## Saccharomyces cerevisiae QRI1 (UDP-N-acetylglucosamine pyrophosphorylase)

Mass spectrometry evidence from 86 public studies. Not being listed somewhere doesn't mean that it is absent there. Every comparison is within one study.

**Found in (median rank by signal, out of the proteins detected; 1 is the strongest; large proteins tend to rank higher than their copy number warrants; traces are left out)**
• meiotic cells	no. 420 of 2600 (1 study)
• cultured cells	no. 700 of 3000 (83 studies, middle half 540 to 900)
• colonies	no. 820 of 2500 (1 study)

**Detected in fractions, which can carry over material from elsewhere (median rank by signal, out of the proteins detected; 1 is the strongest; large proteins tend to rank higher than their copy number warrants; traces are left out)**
• cultured cells, soluble fraction	no. 380 of 2700 (2 studies, 300 to 460)
• cultured cells, cytosol	no. 700 of 2600 (1 study)
• cultured cells, 78,000 g pellet	no. 750 of 2800 (1 study)
• cultured cells, chromatin	no. 1200 of 4000 (1 study)

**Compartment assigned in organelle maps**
• cytosol	yeast cells

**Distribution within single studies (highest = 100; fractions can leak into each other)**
• fractions of cultured cells: whole 100, crude membranes 32, ER membranes, Rtn1 immunoisolation 19, carbonate-washed membranes 10
• fractions of cultured cells: cytosol 100, 78,000 g pellet 68, 24,000 g pellet 47, 12,000 g pellet 37, down to 1,000 g pellet 18

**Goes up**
• 42 °C for 60 min vs 25 °C, Hsf1-depleted Msn2/4-deleted cells — Saccharomyces cerevisiae cells — 2.5x (n=3)
• 37 °C for 60 min vs 25 °C, Hsf1-depleted Msn2/4-deleted cells — Saccharomyces cerevisiae cells — 2.2x (n=3)
• Hsf1 depletion with Msn2/Msn4 deletion vs control strain, at 42 °C for 30 min — Saccharomyces cerevisiae anchor-away strain cells — 1.7x (n=3)
• 10 h vs 0 h in sporulation medium — diploid SK1 budding yeast cells — 1.9x (n=3)

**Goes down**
• 46 °C for 30 min vs 25 °C — soluble fraction of Saccharomyces cerevisiae cultures — 3x (n=3)
• NatB catalytic subunit (naa20) knockout vs wild type, both in synthetic complete medium at 30 °C — BY4741 yeast cells — 1.8x (n=4)

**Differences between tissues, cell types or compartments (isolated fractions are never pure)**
• Elo3-isolated ER membranes vs whole cell lysate — Saccharomyces cerevisiae cells expressing Elo3 bait grown in SCD complete medium — 11x lower (n=3)
• Rtn1-isolated ER membranes vs whole cell lysate — Saccharomyces cerevisiae cells expressing Rtn1 bait grown in SCD complete medium — 7.7x lower (n=3)